Efhd2 EF-hand domain-containing protein D2 in Mus musculus (entries 1 to 254 of 508)

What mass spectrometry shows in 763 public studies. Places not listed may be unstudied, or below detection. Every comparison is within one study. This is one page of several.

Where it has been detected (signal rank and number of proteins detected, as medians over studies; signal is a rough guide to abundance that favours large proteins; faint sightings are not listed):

- cultured microglia  no. 67 of 7000 (1 study)
- Hoxb8-derived macrophages  no. 93 of 5100 (2 studies, 62 to 120)
- microglia  no. 130 of 5600 (10 studies, middle half 55 to 340)
- macrophages  no. 150 of 5500 (2 studies, 74 to 230)
- preosteoclasts  no. 170 of 5600 (1 study)
- natural killer cells  no. 170 of 4600 (2 studies, 130 to 200)
- dorsal root ganglion macrophages  no. 110 of 1900 (1 study)
- midbrain  no. 190 of 5100 (1 study)
- bone marrow-derived macrophages  no. 170 of 3600 (13 studies, middle half 130 to 230)
- splenic red pulp macrophages  no. 230 of 6400 (1 study)
- RAW264.7 cells (Mus musculus with Streptococcus suis)  no. 160 of 2800 (1 study)
- bone marrow neutrophils  no. 210 of 3700 (4 studies, 180 to 430)
- osteoclasts  no. 220 of 3400 (1 study)
- bone marrow-derived macrophages (Mus musculus with Mycobacterium avium)  no. 180 of 2100 (1 study)
- motor cortex  no. 180 of 2100 (1 study)
- BMA3.1A7 cells  no. 290 of 5500 (1 study)
- astrocytes  no. 340 of 6800 (2 studies, 220 to 460)
- thalamus  no. 300 of 5200 (2 studies, 250 to 350)
- bone marrow inflammatory monocytes  no. 340 of 6700 (1 study)
- immortalized macrophages  no. 260 of 3400 (2 studies, 95 to 420)
- prefrontal cortex  no. 330 of 5600 (4 studies, 200 to 780)
- intestinal crypts  no. 290 of 4100 (1 study)
- forearm bone  no. 370 of 6400 (1 study)
- J774A.1 cells  no. 360 of 5900 (1 study)
- pelvis  no. 390 of 6100 (1 study)
- femur  no. 310 of 3700 (2 studies, 280 to 350)
- lung neutrophils  no. 340 of 4000 (2 studies, 160 to 510)
- colonic mucus  no. 210 of 1500 (1 study)
- gonadal white adipocytes  no. 470 of 7600 (1 study)
- peritoneal macrophages  no. 450 of 6800 (1 study)
- superior mesenteric artery  no. 270 of 2400 (1 study)
- blood myeloid cells  no. 420 of 6000 (1 study)
- striatum  no. 380 of 4700 (11 studies, middle half 300 to 430)
- kidney glomerulus  no. 530 of 8800 (1 study)
- corpus callosum  no. 400 of 5100 (2 studies, 380 to 430)
- somatosensory cortex  no. 90 of 250 (1 study)
- cortex  no. 300 of 2500 (5 studies, 170 to 500)
- jejunum  no. 440 of 5400 (3 studies, 320 to 570)
- olfactory bulb  no. 370 of 3600 (3 studies, 130 to 620)
- RAW264.7 cells  no. 430 of 4900 (5 studies, 110 to 510)
- bone marrow monocytes  no. 390 of 4100 (1 study)
- lens fiber cells  no. 300 of 2300 (1 study)
- spinal cord macrophages  no. 580 of 8400 (1 study)
- kidney abscess (Mus musculus with Staphylococcus aureus)  no. 290 of 2100 (1 study)
- hypothalamus  no. 410 of 3900 (9 studies, middle half 370 to 500)
- MutuDC cells  no. 520 of 6400 (1 study)
- frontal cortex  no. 420 of 4200 (3 studies, 220 to 430)
- proximal colon  no. 500 of 5900 (1 study)
- alveolar macrophages  no. 410 of 4000 (1 study)
- cerebral cortex  no. 440 of 4400 (16 studies, middle half 300 to 1000)
- immortalized bone marrow-derived macrophages  no. 440 of 4400 (5 studies, 160 to 770)
- primary hepatocytes  no. 470 of 4900 (2 studies, 310 to 620)
- mast cells  no. 540 of 6600 (1 study)
- brain  no. 450 of 4400 (45 studies, middle half 320 to 720)
- myeloid-derived suppressor cells  no. 120 of 340 (1 study)
- AML cells  no. 520 of 5600 (1 study)
- N9 microglia  no. 560 of 6300 (1 study)
- distal colon  no. 540 of 6000 (1 study)
- peritoneal exudate cells  no. 480 of 4700 (1 study)
- forebrain  no. 490 of 4700 (2 studies, 210 to 770)
- BV-2 cells  no. 560 of 6000 (5 studies, 240 to 860)
- intestine  no. 560 of 6000 (4 studies, 340 to 1200)
- small intestine epithelium  no. 480 of 4200 (2 studies, 420 to 530)
- Hoxb8-derived neutrophils  no. 480 of 3900 (1 study)
- small intestine  no. 600 of 6000 (2 studies, 430 to 780)
- induced regulatory T cells  no. 480 of 3800 (1 study)
- mesangial cells  no. 470 of 3500 (1 study)
- cytotoxic T cells  no. 640 of 6600 (5 studies, 640 to 2100)
- pancreatic epithelial cells  no. 590 of 5400 (1 study)
- cortical GFP-negative cells  no. 500 of 3900 (2 studies, 340 to 680)
- Th2 cells  no. 710 of 7200 (2 studies, 550 to 880)
- medial prefrontal cortex  no. 420 of 2400 (1 study)
- glomeruli  no. 840 of 9700 (1 study)
- abscess interface (Mus musculus with Staphylococcus aureus)  no. 400 of 2200 (1 study)
- renal proximal tubule cells  no. 390 of 2000 (1 study)
- cerebellum  no. 510 of 3500 (12 studies, middle half 410 to 910)
- testis  no. 660 of 5500 (8 studies, middle half 560 to 1000)
- tear fluid  no. 320 of 1300 (2 studies, 170 to 470)
- ventral tegmental area  no. 500 of 3200 (1 study)
- hippocampus  no. 580 of 4100 (46 studies, middle half 490 to 750)
- blood basophils  no. 550 of 3700 (1 study)
- spinal cord  no. 520 of 3300 (5 studies, 380 to 1300)
- calvaria  no. 630 of 4600 (1 study)
- spleen  no. 740 of 6100 (13 studies, middle half 490 to 1100)
- lung tumor  no. 680 of 5000 (2 studies, 660 to 700)
- large intestine  no. 820 of 7300 (1 study)
- cortical astrocytes  no. 780 of 6500 (1 study)
- monocytic MDSCs  no. 450 of 1900 (1 study)
- inhibitory forebrain neurons  no. 640 of 3800 (1 study)
- nucleus accumbens  no. 470 of 1900 (3 studies, 330 to 510)
- medial forebrain bundle  no. 420 of 1500 (1 study)
- bone marrow  no. 720 of 4400 (4 studies, 380 to 1000)
- colon (Mus musculus with Citrobacter rodentium)  no. 750 of 4700 (1 study)
- cardiac outflow tract  no. 860 of 6200 (1 study)
- blood progenitor cells  no. 1000 of 8300 (1 study)
- LM3 cells  no. 840 of 5800 (1 study)
- aorta  no. 670 of 3600 (5 studies, 200 to 970)
- dentate gyrus granule cell layer  no. 690 of 3700 (1 study)
- brainstem  no. 790 of 5000 (2 studies, 510 to 1100)
- CD4+ T cells  no. 900 of 6100 (9 studies, middle half 620 to 1300)
- activated splenocytes  no. 830 of 5000 (1 study)
- caudate putamen  no. 450 of 1500 (1 study)
- ileum  no. 470 of 1600 (3 studies, 230 to 560)
- cecum  no. 780 of 4200 (1 study)
- intestinal dendritic cells  no. 290 of 580 (1 study)
- peritoneal mast cells  no. 830 of 4700 (1 study)
- trachea  no. 440 of 1300 (1 study)
- ventral mesencephalon  no. 470 of 1500 (1 study)
- hippocampal CA pyramidal cell layer  no. 760 of 3800 (1 study)
- right atrium  no. 920 of 5500 (2 studies, 470 to 1400)
- Paneth cells  no. 840 of 4600 (1 study)
- T cells  no. 980 of 6100 (3 studies, 550 to 1100)
- Hepa 1-6 cells  no. 980 of 6100 (2 studies)
- CD8+ T cells  no. 1000 of 6500 (15 studies, middle half 700 to 1300)
- Ba/F3 cells  no. 890 of 4900 (3 studies, 590 to 1100)
- Pfa1 cells  no. 810 of 4100 (1 study)
- blastocyst  no. 850 of 4400 (3 studies, 170 to 3800)
- colon  no. 770 of 3700 (10 studies, middle half 640 to 960)
- Paneth cells (Mus musculus with Salmonella enterica)  no. 860 of 4600 (1 study)
- small mesenteric artery  no. 420 of 1100 (1 study)
- hematopoietic stem cells  no. 920 of 5100 (2 studies, 770 to 1100)
- thymus  no. 1200 of 7800 (3 studies, 1000 to 1200)
- stomach  no. 1100 of 7700 (3 studies, 480 to 1800)
- diaphragm  no. 1000 of 6100 (1 study)
- neuroblastoma tumor  no. 1200 of 8200 (2 studies, 830 to 1600)
- gastric epithelial cells  no. 890 of 4400 (1 study)
- thoracic aorta  no. 1200 of 7900 (1 study)
- hepatocellular carcinoma tumor  no. 450 of 1100 (1 study)
- pericytes  no. 950 of 5000 (1 study)
- glomerulus  no. 900 of 4200 (5 studies, 370 to 2000)
- hematopoietic progenitor cells  no. 1100 of 6600 (1 study)
- colon epithelium (Mus musculus with Citrobacter rodentium)  no. 1100 of 6300 (1 study)
- γδT17 cells  no. 1100 of 6100 (1 study)
- preMegE bone marrow progenitors  no. 920 of 4200 (1 study)
- forebrain excitatory neurons  no. 990 of 4700 (1 study)
- left atrium  no. 1100 of 5300 (2 studies, 580 to 1500)
- colon tuft cells  no. 420 of 830 (1 study)
- spleen T cells  no. 850 of 3300 (1 study)
- liver sinusoidal endothelial cells  no. 1200 of 6500 (1 study)
- bone marrow-derived dendritic cells  no. 800 of 2900 (2 studies, 320 to 1300)
- Hoxb8-FL cells  no. 770 of 2600 (1 study)
- C2C12 cells  no. 1200 of 6100 (2 studies)
- podocytes  no. 1100 of 5500 (2 studies, 310 to 1900)
- cortical cultures (Mus musculus with Human alphaherpesvirus 1)  no. 970 of 4100 (1 study)
- intestinal epithelial cells  no. 1300 of 7300 (1 study)
- type II pneumocytes  no. 630 of 1600 (1 study)
- embryonic cerebral cortex  no. 1200 of 6200 (2 studies, 1100 to 1300)
- leukemia stem cells  no. 1200 of 6100 (2 studies, 1100 to 1400)
- pancreatic islets  no. 1200 of 5700 (6 studies, 850 to 2200)
- cortical cultures  no. 810 of 2700 (2 studies, 690 to 940)
- lung  no. 1100 of 5000 (21 studies, middle half 750 to 1200)
- reticulocytes  no. 710 of 2000 (1 study)
- MEF cells  no. 1100 of 5100 (1 study)
- marginal zone B cells  no. 1100 of 4900 (1 study)
- bone marrow stromal cells  no. 460 of 800 (1 study)
- pancreas  no. 1100 of 4800 (4 studies, 490 to 1600)
- splenic marginal zone B cells  no. 1100 of 4900 (1 study)
- IMG microglial cells  no. 1400 of 7700 (2 studies, 1000 to 1800)
- sciatic nerve  no. 1300 of 6700 (4 studies, 910 to 1900)
- synovial fluid  no. 720 of 2000 (1 study)
- visceral adipose tissue  no. 1300 of 6300 (2 studies, 1200 to 1400)
- epididymal white adipose tissue  no. 1100 of 4800 (5 studies, 760 to 1600)
- gonadal adipose tissue  no. 1300 of 6400 (1 study)
- Hoxb8 progenitor cells  no. 1100 of 4800 (1 study)
- kidney cortex  no. 700 of 1800 (1 study)
- AML12 cells  no. 1100 of 4100 (3 studies, 1100 to 2200)
- colon epithelial cells  no. 1200 of 4700 (5 studies, 800 to 1800)
- ileum (Mus musculus with Schistosoma mansoni)  no. 560 of 1100 (1 study)
- subcutaneous white adipose tissue  no. 1300 of 6100 (3 studies, 940 to 2200)
- cerebrospinal fluid  no. 920 of 2800 (1 study)
- prostate  no. 970 of 3100 (2 studies, 880 to 1100)
- preCFU-E bone marrow progenitors  no. 1200 of 4400 (1 study)
- hippocampal neurons  no. 1500 of 7300 (2 studies, 920 to 2100)
- Th17 cells  no. 1200 of 4600 (2 studies, 830 to 1600)
- circle of Willis  no. 1100 of 4000 (1 study)
- blood plasma  no. 880 of 2400 (1 study)
- paw skin  no. 1500 of 6900 (2 studies)
- skin fibroblasts  no. 1300 of 5400 (1 study)
- back skin  no. 1100 of 3600 (1 study)
- neural progenitor cells  no. 890 of 2400 (3 studies, 270 to 2600)
- pancreatic cancer organoids  no. 1300 of 5100 (1 study)
- dentate gyrus  no. 1100 of 3800 (2 studies, 720 to 1600)
- forepaw  no. 1100 of 3500 (1 study)
- mammary xenograft tumor (Homo sapiens with Mus musculus)  no. 1700 of 8100 (1 study)
- liver  no. 1300 of 4800 (83 studies, middle half 1100 to 1700)
- colon enterocytes  no. 750 of 1500 (1 study)
- hepatocytes  no. 1400 of 5300 (4 studies, 420 to 1800)
- aortic arch  no. 860 of 1900 (2 studies)
- NIH-3T3 cells  no. 1300 of 4600 (6 studies, 1100 to 3000)
- spleen B cells  no. 1500 of 5900 (2 studies, 1400 to 1600)
- cancer-associated fibroblasts  no. 1500 of 5500 (1 study)
- mammary tumor cells  no. 1000 of 2800 (2 studies, 610 to 1500)
- colon secretory progenitor cells  no. 670 of 1100 (1 study)
- neural retina  no. 1600 of 6200 (2 studies, 1000 to 2200)
- colon crypt stem cells  no. 810 of 1600 (1 study)
- colon absorptive progenitor cells  no. 830 of 1600 (1 study)
- cortico-hippocampal neurons  no. 1300 of 3800 (1 study)
- activated T cells  no. 990 of 2300 (1 study)
- right ventricle  no. 1400 of 4800 (4 studies, 1300 to 1700)
- naive CD8+ T cells  no. 1400 of 4700 (2 studies, 980 to 1900)
- kidney (Mus musculus with Mouse kidney parvovirus)  no. 960 of 2100 (1 study)
- ear dermis  no. 930 of 2000 (1 study)
- LLC cells  no. 1600 of 5500 (1 study)
- intestinal organoids  no. 1400 of 4600 (3 studies, 970 to 2100)
- C2C12 myoblasts  no. 900 of 1700 (1 study)
- adipose tissue  no. 1800 of 6500 (1 study)
- T-cell blasts  no. 1400 of 4100 (1 study)
- pancreatic cancer cells  no. 1900 of 7100 (1 study)
- lymph node T cells  no. 1900 of 7000 (1 study)
- skin  no. 1100 of 2600 (4 studies, 530 to 1500)
- alveolar type 2 cells  no. 1400 of 3700 (1 study)
- subcutaneous adipose tissue  no. 1800 of 6200 (2 studies, 1300 to 2200)
- activated B cells  no. 2000 of 7800 (2 studies, 1300 to 2600)
- retina  no. 1500 of 4500 (12 studies, middle half 1100 to 1700)
- back skin dermis  no. 970 of 1900 (1 study)
- pluripotent stem cells  no. 1900 of 7000 (1 study)
- dorsal root ganglion  no. 2000 of 7900 (3 studies, 1800 to 2700)
- B cells  no. 1800 of 6000 (3 studies, 1000 to 1900)
- glomerular endothelial cells  no. 1400 of 4000 (1 study)
- Neuro-2a cells  no. 1600 of 5200 (4 studies, 1100 to 2100)
- mixed forebrain culture  no. 1300 of 3300 (1 study)
- pre-B cells  no. 1300 of 3000 (2 studies, 1100 to 1500)
- left ventricle  no. 1600 of 4800 (5 studies, 1300 to 1900)
- naive CD4+ T cells  no. 1400 of 3500 (4 studies, 940 to 2900)
- neural stem cells  no. 1800 of 6200 (2 studies, 1300 to 2300)
- Purkinje cells  no. 1200 of 2600 (1 study)
- cardiomyocytes  no. 1500 of 3900 (2 studies, 1200 to 1700)
- hepatoma cells  no. 2200 of 8600 (1 study)
- bone marrow pro/pre-B cells  no. 1500 of 4200 (1 study)
- calvarial osteoblasts  no. 1600 of 4800 (1 study)
- hippocampal slice culture  no. 1000 of 1800 (1 study)
- heart  no. 1500 of 4200 (28 studies, middle half 1300 to 1700)
- small cell lung cancer cells  no. 1800 of 5700 (1 study)
- embryo head  no. 2100 of 7400 (1 study)
- brain endothelial cells  no. 1700 of 4900 (4 studies, 1100 to 2500)
- head  no. 1900 of 5800 (1 study)
- tenocytes  no. 2000 of 6200 (1 study)
- soleus muscle  no. 1700 of 4500 (6 studies, 970 to 3500)
- aortic root  no. 1300 of 2400 (1 study)
- C2C12 myotubes  no. 1600 of 3700 (4 studies, 1300 to 2700)
- neocortex  no. 1900 of 5100 (1 study)
- saliva  no. 1400 of 2700 (1 study)
- heart infarct border zone  no. 1400 of 2900 (1 study)
- cultured hippocampal neurons  no. 1800 of 4400 (1 study)
- spinal cord stem cell cultures  no. 2400 of 7700 (1 study)
- lung fibroblasts  no. 2300 of 7100 (1 study)
- fibroblasts  no. 2400 of 7900 (1 study)
- muscle  no. 1600 of 3500 (1 study)
- MH22a cells  no. 2200 of 6300 (1 study)
- kidney  no. 2100 of 5800 (19 studies, middle half 1500 to 2400)
- kidney tubules  no. 2200 of 6100 (2 studies, 1800 to 2600)
- tail tendon  no. 1400 of 2300 (1 study)
- NCU10K cells  no. 1700 of 3600 (1 study)
- lens  no. 1600 of 3100 (2 studies, 1400 to 1800)